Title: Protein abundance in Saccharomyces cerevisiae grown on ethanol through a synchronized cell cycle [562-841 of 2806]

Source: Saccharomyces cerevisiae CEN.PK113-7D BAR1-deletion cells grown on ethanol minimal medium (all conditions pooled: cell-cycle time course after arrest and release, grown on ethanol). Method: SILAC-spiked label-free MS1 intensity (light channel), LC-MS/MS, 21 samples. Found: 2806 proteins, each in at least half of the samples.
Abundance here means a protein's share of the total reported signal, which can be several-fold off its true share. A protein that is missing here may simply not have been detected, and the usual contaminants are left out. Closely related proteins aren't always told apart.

562. ERG26 (Sterol-4-alpha-carboxylate 3-dehydrogenase ERG26, decarboxylating) [0.026%]
563. CCT6 (T-complex protein 1 subunit zeta) [0.026%]
564. TIM11 (ATP synthase subunit e, mitochondrial) [0.026%]
565. YCP4 (Flavoprotein-like protein YCP4) [0.026%]
566. XRN1 (5'-3' exoribonuclease 1) [0.026%]
567. MET22 (3'(2'),5'-bisphosphate nucleotidase) [0.026%]
568. RPL37B (Large ribosomal subunit protein eL37B) [0.026%]
569. ALT1 (Alanine aminotransferase, mitochondrial) [0.026%]
570. SEC27 (Coatomer subunit beta') [0.026%]
571. OXP1 (5-oxoprolinase) [0.026%]
572. NAT1 (N-terminal acetyltransferase A complex subunit NAT1) [0.025%]
573. TOR2 (Serine/threonine-protein kinase TOR2) [0.025%]
574. MNP1 (Large ribosomal subunit protein bL12m) [0.025%]
575. SRV2 (Adenylyl cyclase-associated protein) [0.025%]
576. DSK2 (Ubiquitin domain-containing protein DSK2) [0.025%]
577. MIS1 (C-1-tetrahydrofolate synthase, mitochondrial) [0.025%]
578. GRX2 (Glutaredoxin-2) [0.025%]
579. ACP1 (Acyl carrier protein, mitochondrial) [0.025%]
580. CNS1 (Hsp70/Hsp90 co-chaperone CNS1) [0.025%]
581. UBP6 (Ubiquitin carboxyl-terminal hydrolase 6) [0.025%]
582. NEW1 ([NU+] prion formation protein 1) [0.024%]
583. YGR130C (Uncharacterized protein YGR130C) [0.024%]
584. PRD1 (Saccharolysin) [0.024%]
585. COP1 (Coatomer subunit alpha) [0.024%]
586. URA1 (Dihydroorotate dehydrogenase (fumarate)) [0.024%]
587. DCS1 (m7GpppX diphosphatase) [0.024%]
588. BNA3 (Probable kynurenine--oxoglutarate transaminase BNA3) [0.024%]
589. MRP8 (Uncharacterized protein MRP8) [0.024%]
590. TUB2 (Tubulin beta chain) [0.024%]
591. TPS1 (Alpha,alpha-trehalose-phosphate synthase [UDP-forming] 56 kDa subunit) [0.023%]
592. AIM41 (Altered inheritance of mitochondria protein 41, mitochondrial) [0.023%]
593. RPE1 (Ribulose-phosphate 3-epimerase) [0.023%]
594. RPT1 (26S proteasome regulatory subunit 7 homolog) [0.023%]
595. ECM33 (Cell wall protein ECM33) [0.023%]
596. DLD2 (D-2-hydroxyglutarate--pyruvate transhydrogenase DLD2) [0.023%]
597. RBG1 (Ribosome-interacting GTPase 1) [0.023%]
598. PRE3 (Proteasome subunit beta type-1) [0.023%]
599. MDM38 (Mitochondrial distribution and morphology protein 38) [0.023%]
600. NSP1 (Nucleoporin NSP1) [0.022%]
601. BNA6 (Nicotinate-nucleotide pyrophosphorylase [carboxylating]) [0.022%]
602. URA5 (Orotate phosphoribosyltransferase 1) [0.022%]
603. MAS2 (Mitochondrial-processing peptidase subunit alpha) [0.022%]
604. SNF1 (Carbon catabolite-derepressing protein kinase) [0.022%]
605. SVF1 (Ceramide-binding protein SVF1) [0.022%]
606. ILV6 (Acetolactate synthase small subunit, mitochondrial) [0.022%]
607. TPM2 (Tropomyosin-2) [0.022%]
608. SEC24 (Protein transport protein SEC24) [0.022%]
609. RPC10 (DNA-directed RNA polymerases I, II, and III subunit RPABC4) [0.022%]
610. TPA1 (Prolyl 3,4-dihydroxylase TPA1) [0.022%]
611. CIT3 (Citrate synthase 3, mitochondrial) [0.021%]
612. RVB1 (RuvB-like protein 1) [0.021%]
613. GRX8 (Glutaredoxin-8) [0.021%]
614. AIP1 (Actin-interacting protein 1) [0.021%]
615. PCS60 (Oxalate--CoA ligase) [0.021%]
616. CRN1 (Coronin-like protein) [0.021%]
617. GRX1 (Glutaredoxin-1) [0.021%]
618. MRPL24 (Large ribosomal subunit protein bL28m) [0.021%]
619. EDE1 (EH domain-containing and endocytosis protein 1) [0.021%]
620. HCH1 (Hsp90 co-chaperone HCH1) [0.021%]
621. NOP12 (Nucleolar protein 12) [0.021%]
622. RPN8 (26S proteasome regulatory subunit RPN8) [0.021%]
623. NOG1 (Nucleolar GTP-binding protein 1) [0.021%]
624. TMA22 (Translation machinery-associated protein 22) [0.021%]
625. ARP2 (Actin-related protein 2) [0.021%]
626. PBP1 (PAB1-binding protein 1) [0.02%]
627. RVB2 (RuvB-like protein 2) [0.02%]
628. RSM23 (Small ribosomal subunit protein mS29) [0.02%]
629. AIM45 (Probable electron transfer flavoprotein subunit alpha, mitochondrial) [0.02%]
630. RDL2 (Thiosulfate sulfurtransferase RDL2, mitochondrial) [0.02%]
631. CAB2 (Phosphopantothenate--cysteine ligase CAB2) [0.02%]
632. ESS1 (Peptidyl-prolyl cis-trans isomerase ESS1) [0.02%]
633. GSF2 (Glucose-signaling factor 2) [0.02%]
634. IDI1 (Isopentenyl-diphosphate delta-isomerase) [0.02%]
635. MCK1 (Protein kinase MCK1) [0.02%]
636. TY1A-GR1/TY1A-ML2/TY1A-LR3/… (Transposon Ty1-GR1 Gag polyprotein) [0.02%]
637. PRP21 (Pre-mRNA-splicing factor PRP21) [0.02%]
638. MIA40 (Mitochondrial intermembrane space import and assembly protein 40) [0.02%]
639. PHO88 (SRP-independent targeting protein 3) [0.02%]
640. RPL4B (Large ribosomal subunit protein uL4B) [0.019%]
641. PRS5 (Ribose-phosphate pyrophosphokinase 5) [0.019%]
642. CPS1 (Carboxypeptidase S) [0.019%]
643. TIM10 (Mitochondrial import inner membrane translocase subunit TIM10) [0.019%]
644. CLC1 (Clathrin light chain) [0.019%]
645. TIF11 (Eukaryotic translation initiation factor 1A) [0.019%]
646. RPO21 (DNA-directed RNA polymerase II subunit RPB1) [0.019%]
647. PUP2 (Proteasome subunit alpha type-5) [0.019%]
648. ODC1 (Mitochondrial 2-oxodicarboxylate carrier 1) [0.019%]
649. RDI1 (Rho GDP-dissociation inhibitor) [0.019%]
650. MAP1 (Methionine aminopeptidase 1) [0.019%]
651. NOP2 (25S rRNA (cytosine(2870)-C(5))-methyltransferase) [0.019%]
652. RPN10 (26S proteasome regulatory subunit RPN10) [0.019%]
653. VMA5 (V-type proton ATPase subunit C) [0.019%]
654. SEC18 (Vesicular-fusion protein SEC18) [0.019%]
655. GLY1 (Low specificity L-threonine aldolase) [0.019%]
656. ACB1 (Acyl-CoA-binding protein) [0.019%]
657. RNR1 (Ribonucleoside-diphosphate reductase large chain 1) [0.019%]
658. TIM50 (Mitochondrial import inner membrane translocase subunit TIM50) [0.018%]
659. RPP1B (Large ribosomal subunit protein P1B) [0.018%]
660. YPR148C (Uncharacterized protein YPR148C) [0.018%]
661. CAR2 (Ornithine aminotransferase) [0.018%]
662. RPL33A (Large ribosomal subunit protein eL33A) [0.018%]
663. CTA1 (Peroxisomal catalase A) [0.018%]
664. CYT1 (Cytochrome c1, heme protein, mitochondrial) [0.018%]
665. GCN20 (Protein GCN20) [0.018%]
666. PRE1 (Proteasome subunit beta type-4) [0.017%]
667. RPL40B/RPL40A/UBI4 (Ubiquitin-ribosomal protein eL40B fusion protein) [0.017%]
668. RPC40 (DNA-directed RNA polymerases I and III subunit RPAC1) [0.017%]
669. SPT16 (FACT complex subunit SPT16) [0.017%]
670. GCN1 (eIF-2-alpha kinase activator GCN1) [0.017%]
671. SNX3 (Sorting nexin-3) [0.017%]
672. RPN3 (26S proteasome regulatory subunit RPN3) [0.017%]
673. BNA1 (3-hydroxyanthranilate 3,4-dioxygenase) [0.017%]
674. MRPL10 (Large ribosomal subunit protein uL15m) [0.017%]
675. FRD1 (Fumarate reductase 1) [0.017%]
676. APE4 (Aspartyl aminopeptidase 4) [0.017%]
677. UBC4 (Ubiquitin-conjugating enzyme E2 4) [0.017%]
678. DYS1 (Deoxyhypusine synthase) [0.017%]
679. CBP6 (Cytochrome B pre-mRNA-processing protein 6) [0.017%]
680. TOM22 (Mitochondrial import receptor subunit TOM22) [0.017%]
681. RNA1 (Ran GTPase-activating protein 1) [0.016%]
682. PUF6 (Pumilio homology domain family member 6) [0.016%]
683. DBP2 (ATP-dependent RNA helicase DBP2) [0.016%]
684. HIS5 (Histidinol-phosphate aminotransferase) [0.016%]
685. CPA1 (Carbamoyl phosphate synthase arginine-specific small chain) [0.016%]
686. NSR1 (Nuclear localization sequence-binding protein) [0.016%]
687. RPB2 (DNA-directed RNA polymerase II subunit RPB2) [0.016%]
688. HMO1 (High mobility group protein 1) [0.016%]
689. PRS3 (Ribose-phosphate pyrophosphokinase 3) [0.016%]
690. CBR1 (NADH-cytochrome b5 reductase 1) [0.016%]
691. MRP13 (Small ribosomal subunit protein mS27) [0.016%]
692. MRPL13 (Large ribosomal subunit protein mL50) [0.016%]
693. PNC1 (Nicotinamidase) [0.016%]
694. SSD1 (Protein SSD1) [0.016%]
695. ERB1 (Ribosome biogenesis protein ERB1) [0.016%]
696. MPM1 (Mitochondrial peculiar membrane protein 1) [0.016%]
697. PGM2 (Phosphoglucomutase 2) [0.016%]
698. PYC2 (Pyruvate carboxylase 2) [0.016%]
699. MRPL3 (Large ribosomal subunit protein mL44) [0.016%]
700. YDL086W (Putative carboxymethylenebutenolidase) [0.015%]
701. MEU1 (S-methyl-5'-thioadenosine phosphorylase) [0.015%]
702. HEM15 (Ferrochelatase, mitochondrial) [0.015%]
703. MRPS5 (Small ribosomal subunit protein uS5m) [0.015%]
704. PCM1 (Phosphoacetylglucosamine mutase) [0.015%]
705. HRI1 (Protein HRI1) [0.015%]
706. DBP5 (ATP-dependent RNA helicase DBP5) [0.015%]
707. RFA1 (Replication factor A protein 1) [0.015%]
708. RLP7 (Ribosome biogenesis protein RLP7) [0.015%]
709. RPL13B (Large ribosomal subunit protein eL13B) [0.015%]
710. NIF3 (NGG1-interacting factor 3) [0.015%]
711. LSB3 (LAS seventeen-binding protein 3) [0.015%]
712. RPT3 (26S proteasome regulatory subunit 6B homolog) [0.015%]
713. RPA135 (DNA-directed RNA polymerase I subunit RPA135) [0.015%]
714. ARP3 (Actin-related protein 3) [0.015%]
715. RPS0B (Small ribosomal subunit protein uS2B) [0.015%]
716. PRE4 (Proteasome subunit beta type-7) [0.015%]
717. ZPR1 (Zinc finger chaperone ZPR1) [0.015%]
718. FAA4 (Long-chain-fatty-acid--CoA ligase 4) [0.015%]
719. SER3 (D-3-phosphoglycerate dehydrogenase 1) [0.015%]
720. FOL2 (GTP cyclohydrolase 1) [0.015%]
721. SHE10 (Outer spore wall assembly protein SHE10) [0.015%]
722. PDX1 (Pyruvate dehydrogenase complex protein X component, mitochondrial) [0.015%]
723. YJL055W (LOG family protein YJL055W) [0.014%]
724. MDY2 (Ubiquitin-like protein MDY2) [0.014%]
725. YAR1 (Ankyrin repeat-containing protein YAR1) [0.014%]
726. RSM7 (Small ribosomal subunit protein uS7m) [0.014%]
727. QRI1 (UDP-N-acetylglucosamine pyrophosphorylase) [0.014%]
728. URA4 (Dihydroorotase) [0.014%]
729. RHO1 (GTP-binding protein RHO1) [0.014%]
730. PRE2 (Proteasome subunit beta type-5) [0.014%]
731. DJP1 (DnaJ-like protein 1) [0.014%]
732. DBP3 (ATP-dependent RNA helicase DBP3) [0.014%]
733. HOG1 (Mitogen-activated protein kinase HOG1) [0.014%]
734. CAJ1 (Protein CAJ1) [0.014%]
735. RET2 (Coatomer subunit delta) [0.014%]
736. MRPL8 (Large ribosomal subunit protein bL17m) [0.014%]
737. NUP2 (Nucleoporin NUP2) [0.014%]
738. SEC17 (Alpha-soluble NSF attachment protein) [0.014%]
739. NAM9 (Small ribosomal subunit protein uS4m) [0.014%]
740. MSC1 (Meiotic sister chromatid recombination protein 1) [0.014%]
741. CDC12 (Cell division control protein 12) [0.014%]
742. MGM101 (Mitochondrial genome maintenance protein MGM101) [0.014%]
743. MRPS9 (Small ribosomal subunit protein uS9m) [0.014%]
744. RSR1 (Ras-related protein RSR1) [0.014%]
745. GGA2 (ADP-ribosylation factor-binding protein GGA2) [0.014%]
746. LIA1 (Deoxyhypusine hydroxylase) [0.014%]
747. REP1 (Partitioning protein REP1) [0.014%]
748. FPR3 (Peptidyl-prolyl cis-trans isomerase) [0.014%]
749. MRP7 (Large ribosomal subunit protein bL27m) [0.014%]
750. APE1 (Vacuolar aminopeptidase 1) [0.014%]
751. MET8 (Siroheme biosynthesis protein MET8) [0.014%]
752. SUI1 (Eukaryotic translation initiation factor eIF-1) [0.014%]
753. SRP1 (Importin subunit alpha) [0.014%]
754. POB3 (FACT complex subunit POB3) [0.013%]
755. SAR1 (Small COPII coat GTPase SAR1) [0.013%]
756. TUP1 (General transcriptional corepressor TUP1) [0.013%]
757. MRPL17 (Large ribosomal subunit protein mL46) [0.013%]
758. QCR9 (Cytochrome b-c1 complex subunit 9, mitochondrial) [0.013%, found in 20 of 21]
759. RPB5 (DNA-directed RNA polymerases I, II, and III subunit RPABC1) [0.013%]
760. ENP1 (Essential nuclear protein 1) [0.013%]
761. GRX5 (Monothiol glutaredoxin-5, mitochondrial) [0.013%]
762. AFG1 (Protein AFG1) [0.013%]
763. FKS1 (1,3-beta-glucan synthase component FKS1) [0.013%]
764. TRX3 (Thioredoxin-3, mitochondrial) [0.013%]
765. DPM1 (Dolichol-phosphate mannosyltransferase) [0.013%]
766. NAS6 (Probable 26S proteasome regulatory subunit p28) [0.013%]
767. TMA20 (Translation machinery-associated protein 20) [0.013%]
768. PUP1 (Proteasome subunit beta type-2) [0.013%]
769. TMA7 (Translation machinery-associated protein 7) [0.013%]
770. PBP4 (Protein PBP4) [0.013%]
771. CIR2 (Probable electron transfer flavoprotein-ubiquinone oxidoreductase, mitochondrial) [0.013%]
772. YME1 (Mitochondrial inner membrane i-AAA protease supercomplex subunit YME1) [0.013%]
773. YJL068C (S-formylglutathione hydrolase) [0.013%]
774. CRP1 (Cruciform DNA-recognizing protein 1) [0.013%]
775. HRP1 (Nuclear polyadenylated RNA-binding protein 4) [0.013%]
776. SPF1 (Endoplasmic reticulum transmembrane helix translocase) [0.013%]
777. RVS161 (Reduced viability upon starvation protein 161) [0.013%]
778. SLA2 (Protein SLA2) [0.013%]
779. CCS1 (Superoxide dismutase 1 copper chaperone) [0.013%]
780. MET13 (Methylenetetrahydrofolate reductase 2) [0.013%]
781. RPL9B (Large ribosomal subunit protein uL6B) [0.013%]
782. ISW1 (ISWI chromatin-remodeling complex ATPase ISW1) [0.012%]
783. FUR1 (Uracil phosphoribosyltransferase) [0.012%]
784. RIB3 (3,4-dihydroxy-2-butanone 4-phosphate synthase) [0.012%]
785. PAM16 (Mitochondrial import inner membrane translocase subunit TIM16) [0.012%]
786. NAP1 (Nucleosome assembly protein) [0.012%]
787. RNQ1 ([PIN+] prion protein RNQ1) [0.012%]
788. RRP3 (ATP-dependent rRNA helicase RRP3) [0.012%]
789. CIC1 (Proteasome-interacting protein CIC1) [0.012%]
790. MET1 (Uroporphyrinogen-III C-methyltransferase) [0.012%]
791. PUS1 (tRNA pseudouridine synthase 1) [0.012%]
792. AAH1 (Adenine deaminase) [0.012%]
793. SFM1 (Protein arginine N-methyltransferase SFM1) [0.012%]
794. MRPS35 (Small ribosomal subunit protein mS45) [0.012%]
795. ARX1 (Probable metalloprotease ARX1) [0.012%]
796. YDL124W (NADPH-dependent alpha-keto amide reductase) [0.012%]
797. NUG1 (Nuclear GTP-binding protein NUG1) [0.012%]
798. WWM1 (WW domain-containing protein WWM1) [0.012%, found in 20 of 21]
799. HAS1 (ATP-dependent RNA helicase HAS1) [0.012%]
800. ALO1 (D-arabinono-1,4-lactone oxidase) [0.012%]
801. PET123 (Small ribosomal subunit protein mS26) [0.012%]
802. SEC23 (Protein transport protein SEC23) [0.012%]
803. PRC1 (Carboxypeptidase Y) [0.012%]
804. AIM24 (Altered inheritance of mitochondria protein 24, mitochondrial) [0.012%]
805. PUB1 (Nuclear and cytoplasmic polyadenylated RNA-binding protein PUB1) [0.012%]
806. DUT1 (Deoxyuridine 5'-triphosphate nucleotidohydrolase) [0.012%]
807. TPS2 (Trehalose-phosphatase) [0.012%]
808. PRO3 (Pyrroline-5-carboxylate reductase) [0.012%]
809. MAP2 (Methionine aminopeptidase 2) [0.012%]
810. ISD11 (Protein ISD11) [0.012%]
811. RBG2 (Ribosome-interacting GTPase 2) [0.012%]
812. XPT1 (Xanthine phosphoribosyltransferase 1) [0.012%]
813. YMR315W (Uncharacterized protein YMR315W) [0.012%]
814. YPT6 (GTP-binding protein YPT6) [0.012%]
815. MRPL39 (Large ribosomal subunit protein bL33m) [0.012%]
816. HAM1 (Inosine triphosphate pyrophosphatase) [0.012%]
817. GPD2 (Glycerol-3-phosphate dehydrogenase [NAD(+)] 2, mitochondrial) [0.012%]
818. NFU1 (NifU-like protein, mitochondrial) [0.012%]
819. NIP7 (60S ribosome subunit biogenesis protein NIP7) [0.012%]
820. NHP6A (Non-histone chromosomal protein 6A) [0.012%]
821. CYM1 (Presequence protease, mitochondrial) [0.012%]
822. YKL033W-A (Probable pseudouridine-5'-phosphatase YKL033W-A) [0.012%]
823. YBL036C (Pyridoxal phosphate homeostasis protein) [0.011%]
824. RIM4 (Meiotic activator RIM4) [0.011%]
825. MTC1 (Maintenance of telomere capping protein 1) [0.011%]
826. MRPL40 (Large ribosomal subunit protein uL24m) [0.011%]
827. NOG2 (Nucleolar GTP-binding protein 2) [0.011%]
828. NPL3 (Serine/arginine (SR)-type shuttling mRNA binding protein NPL3) [0.011%]
829. RPS9A (Small ribosomal subunit protein uS4A) [0.011%]
830. RGI1 (Respiratory growth induced protein 1) [0.011%]
831. MRPL49 (Large ribosomal subunit protein bL21m) [0.011%]
832. YBR056W (Uncharacterized glycosyl hydrolase YBR056W) [0.011%]
833. DHH1 (ATP-dependent RNA helicase DHH1) [0.011%]
834. EAP1 (Protein EAP1) [0.011%]
835. HBN1 (Putative nitroreductase HBN1) [0.011%]
836. COA6 (Cytochrome c oxidase assembly factor 6) [0.011%]
837. EBP2 (rRNA-processing protein EBP2) [0.011%]
838. MAS1 (Mitochondrial-processing peptidase subunit beta) [0.011%]
839. GCS1 (ADP-ribosylation factor GTPase-activating protein GCS1) [0.011%]
840. LSM12 (Protein LSM12) [0.011%]
841. BBC1 (Myosin tail region-interacting protein MTI1) [0.011%]